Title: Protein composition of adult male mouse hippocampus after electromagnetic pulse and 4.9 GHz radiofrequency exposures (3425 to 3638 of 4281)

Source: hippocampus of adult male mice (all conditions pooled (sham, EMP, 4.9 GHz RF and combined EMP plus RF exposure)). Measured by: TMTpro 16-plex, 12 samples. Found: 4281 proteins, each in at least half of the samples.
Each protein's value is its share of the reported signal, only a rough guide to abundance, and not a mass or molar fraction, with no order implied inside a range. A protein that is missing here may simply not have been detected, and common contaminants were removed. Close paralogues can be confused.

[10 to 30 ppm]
Mth938 domain-containing protein (Aamdc); Alpha-aminoadipic semialdehyde synthase, mitochondrial (Aass); Ankyrin repeat- and BTB/POZ domain-containing protein 3 (Abtb3); Acetyl-CoA acetyltransferase, cytosolic (Acat2); Activin receptor type-1 (Acvr1); Adenylate cyclase type 1 (Adcy1); Adenylate cyclase type 3 (Adcy3); Adhesion G protein-coupled receptor B2 (Adgrb2).
Adipose-secreted signaling protein (Adissp); AFG1-like ATPase (Afg1l); 1-acyl-sn-glycerol-3-phosphate acyltransferase delta (Agpat4); AKT-interacting protein (Aktip); Probable RNA/DNA demethylase ALKBH6 (Alkbh6); Protein angel homolog 2 (Angel2); Ankyrin repeat and IBR domain-containing protein 1 (Ankib1); Anoctamin-10 (Ano10).
Rho guanine nucleotide exchange factor 25 (Arhgef25); ADP-ribosylation factor-like protein 6-interacting protein 1 (Arl6ip1); Arf-GAP with SH3 domain, ANK repeat and PH domain-containing protein 2 (Asap2); Atlastin-3 (Atl3); BRISC and BRCA1-A complex member 2 (Babam2); Vesicle transport protein SEC20 (Bnip1); BSD domain-containing protein 1 (Bsdc1); Protein BUD31 homolog (Bud31).
Complement C1q subcomponent subunit C (C1qc); Carbonic anhydrase 14 (Ca14); Voltage-dependent L-type calcium channel subunit beta-4 (Cacnb4); Capping protein, Arp2/3 and myosin-I linker protein 3 (Carmil3); E3 ubiquitin-protein ligase CBL (Cbl); Coiled-coil domain-containing protein 90B, mitochondrial (Ccdc90b); Craniofacial development protein 1 (Cfdp1); Charged multivesicular body protein 2b (Chmp2b).
Charged multivesicular body protein 6 (Chmp6); Probable cytosolic iron-sulfur protein assembly protein CIAO1 (Ciao1); Cytoplasmic polyadenylation element-binding protein 4 (Cpeb4); CREB-regulated transcription coactivator 1 (Crtc1); Beta-crystallin B1 (Crybb1); CUB and sushi domain-containing protein 1 (Csmd1); C-terminal-binding protein 2 (Ctbp2); RNA polymerase II subunit A C-terminal domain phosphatase (Ctdp1).
Protein CutA (Cuta); DDB1- and CUL4-associated factor 6 (Dcaf6); DDB1- and CUL4-associated factor 8 (Dcaf8); Diacylglycerol kinase delta (Dgkd); Deoxyhypusine synthase (Dhps); ATP-dependent RNA helicase DHX29 (Dhx29); ATP-dependent DNA/RNA helicase DHX36 (Dhx36); ATP synthase subunit s, mitochondrial (Dmac2l).
DnaJ homolog subfamily C member 9 (Dnajc9); Dedicator of cytokinesis protein 1 (Dock1); Dedicator of cytokinesis protein 11 (Dock11); Protein DOP1A (Dop1a); Zinc finger protein ubi-d4 (Dpf2); Dipeptidyl peptidase 9 (Dpp9); Dystrobrevin beta (Dtnb); Enhancer of mRNA-decapping protein 3 (Edc3).
Endothelial differentiation-related factor 1 (Edf1); EGF-like repeat and discoidin I-like domain-containing protein 3 (Edil3); EH domain-containing protein 2 (Ehd2); Elongin-A (Eloa); Elongator complex protein 5 (Elp5); ER membrane protein complex subunit 3 (Emc3); Ephrin type-A receptor 7 (Epha7); Ephrin type-B receptor 3 (Ephb3).
Protein FAM162A (Fam162a); Glycosaminoglycan xylosylkinase (Fam20b); Protein FAM241B (Fam241b); F-box/WD repeat-containing protein 11 (Fbxw11); F-box/WD repeat-containing protein 5 (Fbxw5); High affinity immunoglobulin epsilon receptor subunit gamma (Fcer1g); FERRY endosomal RAB5 effector complex subunit 3 (Ferry3); FHF complex subunit HOOK interacting protein 2A (Fhip2a).
Forkhead box protein G1 (Foxg1); Forkhead box protein K1 (Foxk1); Tyrosine-protein kinase Fyn (Fyn); Gamma-aminobutyric acid receptor-associated protein (Gabarap); Guanidinoacetate N-methyltransferase (Gamt); Vitamin D-binding protein (Gc); GDP-D-glucose phosphorylase 1 (Gdpgp1); Glutamine--fructose-6-phosphate aminotransferase [isomerizing] 1 (Gfpt1).
GDP-mannose 4,6 dehydratase (Gmds); Guanine nucleotide-binding protein G(olf) subunit alpha (Gnal); Guanine nucleotide-binding protein G(I)/G(S)/G(O) subunit gamma-4 (Gng4); Golgin subfamily A member 4 (Golga4); Protein GOLM2 (Golm2); G-protein-signaling modulator 1 (Gpsm1); Alanine aminotransferase 2 (Gpt2); Protein Aster-B (Gramd1b).
GTP-binding protein 1 (Gtpbp1); Beta-glucuronidase (Gusb); Hyaluronan and proteoglycan link protein 4 (Hapln4); Probable E3 ubiquitin-protein ligase HERC4 (Herc4); Protein HEXIM1 (Hexim1); Signal peptide peptidase (Hm13); Serine protease HTRA1 (Htra1); 2-hydroxyacyl-CoA lyase 2 (Ilvbl).
Inositol hexakisphosphate kinase 1 (Ip6k1); Importin-13 (Ipo13); Iron-sulfur cluster assembly 2 homolog, mitochondrial (Isca2); Inositol 1,4,5-trisphosphate-gated calcium channel ITPR3 (Itpr3); Potassium voltage-gated channel subfamily A member 6 (Kcna6); Small conductance calcium-activated potassium channel protein 2 (Kcnn2); Kelch-like protein 9 (Klhl9); La-related protein 4 (Larp4).
Inner nuclear membrane protein Man1 (Lemd3); Serine/threonine-protein kinase LMTK2 (Lmtk2); Lipopolysaccharide-responsive and beige-like anchor protein (Lrba); E3 ubiquitin-protein ligase LRSAM1 (Lrsam1); U6 snRNA-associated Sm-like protein LSm4 (Lsm4); Leucine zipper putative tumor suppressor 3 (Lzts3); Membrane-associated guanylate kinase, WW and PDZ domain-containing protein 3 (Magi3); Mitogen-activated protein kinase 14 (Mapk14).
Mitoguardin 2 (Miga2); Ubiquitin carboxyl-terminal hydrolase MINDY-2 (Mindy2); MMS19 nucleotide excision repair protein homolog (Mms19); Mortality factor 4-like protein 1 (Morf4l1); Multiple PDZ domain protein (Mpdz); 3-mercaptopyruvate sulfurtransferase (Mpst); Large ribosomal subunit protein bL19m (Mrpl19); Large ribosomal subunit protein mL38 (Mrpl38).
Phosphatidylinositol-3-phosphate phosphatase MTMR7 (Mtmr7); Unconventional myosin-Ib (Myo1b); N-alpha-acetyltransferase 30 (Naa30); N-acetyl-D-glucosamine kinase (Nagk); N-acyl-phosphatidylethanolamine-hydrolyzing phospholipase D (Napepld); Protein arginine methyltransferase NDUFAF7, mitochondrial (Ndufaf7); Ribosome quality control complex subunit NEMF (Nemf); Protein Niban 2 (Niban2).
RNA-binding protein Nova-1 (Nova1); NPC intracellular cholesterol transporter 2 (Npc2); NMDA receptor synaptonuclear signaling and neuronal migration factor (Nsmf); 5'(3')-deoxyribonucleotidase, mitochondrial (Nt5m); Nucleobindin-2 (Nucb2); Nuclear pore complex protein Nup133 (Nup133); Optineurin (Optn); Oxysterol-binding protein-related protein 10 (Osbpl10).
OTU domain-containing protein 7A (Otud7a); P2Y purinoceptor 12 (P2ry12); Platelet-activating factor acetylhydrolase IB subunit alpha1 (Pafah1b3); Peroxisomal membrane protein 11B (Pex11b); Peroxisomal biogenesis factor 3 (Pex3); Peroxisomal targeting signal 1 receptor (Pex5); PHD finger-like domain-containing protein 5A (Phf5a); Phosphatidylinositol 4-kinase type 2-alpha (Pi4k2a).
Phosphatidylinositol 4,5-bisphosphate 3-kinase catalytic subunit beta isoform (Pik3cb); DNA-directed RNA polymerase II subunit RPB7 (Polr2g); Protoporphyrinogen oxidase (Ppox); Protein phosphatase 1 regulatory subunit 16A (Ppp1r16a); cAMP-dependent protein kinase catalytic subunit alpha (Prkaca); Serine/threonine-protein kinase PRP4 homolog (Prp4k); Tyrosine-protein phosphatase non-receptor type 3 (Ptpn3); Uncharacterized protein KIAA0930 homolog (Q3UE31).
Glutamyl-tRNA(Gln) amidotransferase subunit A, mitochondrial (Qrsl1); Ras-related protein Rab-3D (Rab3d); Ran-binding protein 9 (Ranbp9); Ras-related protein Rap-2c (Rap2c); Probable arginine--tRNA ligase, mitochondrial (Rars2); RNA-binding motif protein, X chromosome (Rbmx); E3 ubiquitin-protein ligase RMND5A (Rmnd5a); Large ribosomal subunit protein P1 (Rplp1).
Regulation of nuclear pre-mRNA domain-containing protein 1B (Rprd1b); Reticulon-4 receptor (Rtn4r); Reticulon-4 receptor-like 2 (Rtn4rl2); Sarcosine dehydrogenase, mitochondrial (Sardh); SAM and SH3 domain-containing protein 1 (Sash1); SR-related and CTD-associated factor 8 (Scaf8); Syndecan-4 (Sdc4); Serine protease inhibitor A3N (Serpina3n).
Antithrombin-III (Serpinc1); Small G protein signaling modulator 1 (Sgsm1); SH3 and PX domain-containing protein 2A (Sh3pxd2a); Solute carrier family 15 member 2 (Slc15a2); Proton-coupled zinc antiporter SLC30A1 (Slc30a1); Zinc transporter ZIP6 (Slc39a6); Cationic amino acid transporter 2 (Slc7a2); Large neutral amino acids transporter small subunit 2 (Slc7a8).
Sodium/hydrogen exchanger 1 (Slc9a1); Mothers against decapentaplegic homolog 3 (Smad3); U2 small nuclear ribonucleoprotein A' (Snrpa1); Sorting nexin-15 (Snx15); Son of sevenless homolog 1 (Sos1); Spondin-1 (Spon1); SPRY domain-containing protein 7 (Spryd7); Somatostatin (Sst).
Signal transducer and activator of transcription 5B (Stat5b); Synaptic vesicle 2-related protein (Svop); Symplekin (Sympk); Synaptophysin-like protein 1 (Sypl1); Synaptotagmin-11 (Syt11); Transforming acidic coiled-coil-containing protein 2 (Tacc2); Transport and Golgi organization 2 homolog (Tango2); TBC1 domain family member 17 (Tbc1d17).
Ribosome quality control complex subunit TCF25 (Tcf25); Tudor domain-containing protein 3 (Tdrd3); Teneurin-1 (Tenm1); Thrombospondin-4 (Thbs4); THO complex subunit 2 (Thoc2); Transmembrane protein 132A (Tmem132a); Tubulin--tyrosine ligase (Ttl); Protein tweety homolog 1 (Ttyh1).
Tubulin gamma-2 chain (Tubg2); UDP-N-acetylhexosamine pyrophosphorylase-like protein 1 (Uap1l1); Ubiquitin conjugation factor E4 B (Ube4b); Ubiquitin-like domain-containing CTD phosphatase 1 (Ublcp1); E3 UFM1-protein ligase 1 (Ufl1); Ubiquitin carboxyl-terminal hydrolase 19 (Usp19); Vacuolar protein sorting-associated protein 26C (Vps26c); Vacuolar protein sorting-associated protein 37B (Vps37b).
Vacuolar protein sorting-associated protein 4A (Vps4a); Tryptophan--tRNA ligase, mitochondrial (Wars2); AN1-type zinc finger protein 2B (Zfand2b); Zinc finger protein 330 (Znf330); Protein ZNRD2 (Znrd2); Protein zyg-11 homolog B (Zyg11b).